## Caenorhabditis elegans gop-2, GPN-loop GTPase 1

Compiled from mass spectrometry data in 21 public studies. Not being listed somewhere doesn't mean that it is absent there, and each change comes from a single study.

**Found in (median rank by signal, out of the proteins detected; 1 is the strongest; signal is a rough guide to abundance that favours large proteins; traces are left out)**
  embryo; #1000 of 1900 (1 study)
  L4 larva; #2000 of 6000 (1 study)
  gonad; #1500 of 2700 (1 study)
  adult worm; #1200 of 1900 (1 study)
  whole body; #2200 of 5200 (6 studies, 1600 to 3000)
  whole animal; #2300 of 5000 (3 studies, 1500 to 2700)
  gravid adult; #1900 of 3400 (1 study)
  whole organism; #2300 of 4500 (5 studies, 1600 to 2500)
  larva; #2100 of 3300 (1 study)
  young adult; #2800 of 5200 (2 studies, 2600 to 2900)

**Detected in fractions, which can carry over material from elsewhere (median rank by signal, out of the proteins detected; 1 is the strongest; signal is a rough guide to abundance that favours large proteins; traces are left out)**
  L4 larva, mitochondria; #1800 of 5900 (1 study)

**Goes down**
  whole adult C. elegans worms | daf-2(e1370) vs wild type, both at day 15 of adulthood | 1.6× (n=4)

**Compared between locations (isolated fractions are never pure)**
  Caenorhabditis elegans | gonad vs intestine, tissue pooled from five worms | 5.3× higher (n=4)